Ferredoxin--NADP reductase, leaf isozyme 2, chloroplastic (LFNR2), Arabidopsis thaliana [Q8W493]

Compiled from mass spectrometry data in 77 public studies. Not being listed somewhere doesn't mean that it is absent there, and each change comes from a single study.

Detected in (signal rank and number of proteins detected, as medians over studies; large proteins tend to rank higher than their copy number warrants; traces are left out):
* leaf — rank 83 of 2100 (17 studies, middle half 65 to 110)
* seedling — rank 130 of 3800 (20 studies, middle half 78 to 370)
* shoot — rank 140 of 4100 (6 studies, 90 to 520)
* seedling (Arabidopsis thaliana with Actinacidiphila bryophytorum) — rank 120 of 2400 (1 study)
* seedling (Arabidopsis thaliana with Actinacidiphila cocklensis) — rank 130 of 2400 (1 study)
* rosette — rank 130 of 2500 (5 studies, 44 to 180)
* leaf epidermis — rank 220 of 3700 (1 study)
* leaf epidermis (Arabidopsis thaliana with Fusarium graminearum) — rank 240 of 3600 (1 study)
* whole plant — rank 380 of 4600 (5 studies, 96 to 1100)
* leaf trichomes — rank 290 of 940 (1 study)
* seed — rank 730 of 4400 (2 studies, 670 to 800)
* dry seed — rank 620 of 2800 (1 study)
* mature pollen — rank 1400 of 3700 (1 study)
* root — rank 2500 of 5500 (4 studies, 890 to 5500)
* cell suspension culture — rank 2900 of 4800 (1 study)

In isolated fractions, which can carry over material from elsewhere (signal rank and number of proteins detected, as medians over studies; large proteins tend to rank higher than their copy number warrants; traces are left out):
* shoot, thylakoids — rank 55 of 2600 (1 study)
* chloroplasts — rank 60 of 2000 (2 studies, 34 to 86)
* leaf apoplast, apoplastic fluid (Arabidopsis thaliana with Albugo laibachii) — rank 69 of 2000 (1 study)
* leaf, thylakoid membranes — rank 62 of 1100 (3 studies, 34 to 62)
* thylakoid, stroma lamellae — rank 38 of 410 (1 study)
* leaf apoplast, apoplastic fluid (Arabidopsis thaliana with Albugo candida) — rank 100 of 2000 (1 study)
* leaf, chloroplasts — rank 88 of 1400 (1 study)
* leaf, thylakoid BN-PAGE band 1 — rank 53 of 460 (1 study)
* leaf apoplast, apoplastic fluid — rank 96 of 1400 (2 studies, 42 to 150)
* leaf, thylakoid BN-PAGE band 3 — rank 52 of 380 (1 study)
* thylakoid, grana — rank 41 of 240 (1 study)
* rosette, apoplast — rank 78 of 820 (1 study)
* leaf, thylakoid BN-PAGE band 2 — rank 63 of 440 (1 study)
* leaf, apoplastic fluid — rank 120 of 1300 (1 study)
* leaf, ammonium sulfate fraction — rank 140 of 1300 (1 study)
* leaf, membranes — rank 230 of 2000 (2 studies, 160 to 300)
* leaf, cell wall — rank 280 of 2300 (1 study)
* seed, monosomes — rank 1000 of 6300 (1 study)
* seed, polysomes — rank 1100 of 5300 (1 study)
* cell suspension culture, soluble fraction — rank 1200 of 6000 (1 study)

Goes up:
* Cvi-0 vs Col-0, imbibed seeds, monosomal fraction, in seeds of Arabidopsis thaliana accession Cvi-0 vs seeds of Arabidopsis thaliana accession Col-0: 2.9x (n=3)
* 24 h white light vs 0 h (etiolated), in whole seedlings of Arabidopsis thaliana Col-0 grown 3 days in the dark: 2.9x (n=3)
* 48 h white light vs 0 h (etiolated), in whole seedlings of Arabidopsis thaliana Col-0 grown 3 days in the dark: 4.1x (n=3)
* 72 h white light vs 0 h (etiolated), in whole seedlings of Arabidopsis thaliana Col-0 grown 3 days in the dark: 4.8x (n=3)
* 96 h white light vs 0 h (etiolated), in whole seedlings of Arabidopsis thaliana Col-0 grown 3 days in the dark: 5x (n=3)
* light-grown vs dark-grown, in Arabidopsis thaliana cell suspension cultures: 20x (n=4)
* carbon starvation vs control with carbon, in Arabidopsis thaliana Col-0 plants: 1.6x (n=4)

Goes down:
* phosphate vs phosphate-starved, in Arabidopsis thaliana suspension cell cultures: 1.8x (n=4)
* pNHP1 line vs wild type, in leaves of 28-day-old Arabidopsis thaliana plants: 1.5x (n=3)
* cold acclimation vs non-acclimated, in apoplastic cell wall-associated proteins extracted with CaCl2 from rosettes of Arabidopsis thaliana accession Col-0: 1.6x (n=4)
* imbibed (48 h) vs freshly harvested seeds, polysomal fraction, in seeds of Arabidopsis thaliana accession Col-0: 3.6x (n=3)
* gun1-101 clpc1 double mutant (20 days) vs wild type (11 days), in seedlings of Arabidopsis thaliana Col-0: 2.3x (n=3)
* bpg2 mutant with heterozygous uS10c deletion vs wild type, in 3-day-old Arabidopsis thaliana seedlings: 3.3x (n=3)
* 150 mM NaCl for 2 days vs untreated, in Col-0, in seedlings of Arabidopsis thaliana Col-0: 2.1x (n=3)
* lincomycin vs untreated, in Col-0, in 6-day-old Arabidopsis thaliana Col-0 seedlings: 120x (n=3)
* lincomycin vs untreated, in gun1-102 mutant, in 6-day-old Arabidopsis thaliana gun1-102 mutant seedlings: 130x (n=3)
* var1-1 mutant vs wild type, under cold stress at 12 °C, in whole Arabidopsis thaliana plants: 3.2x (n=3)
* nitrogen starvation vs control with nitrogen, in Arabidopsis thaliana Col-0 plants: 2.1x (n=4)
* nitrogen starvation vs control with nitrogen, in atg5 knockout, in Arabidopsis thaliana plants: 2.7x (n=4)
* nitrogen starvation vs control with nitrogen, in atg7 knockout, in Arabidopsis thaliana plants: 2.1x (n=4)
* nitrogen starvation vs control with nitrogen, in atg8 nine-gene mutant, in Arabidopsis thaliana plants: 2x (n=4)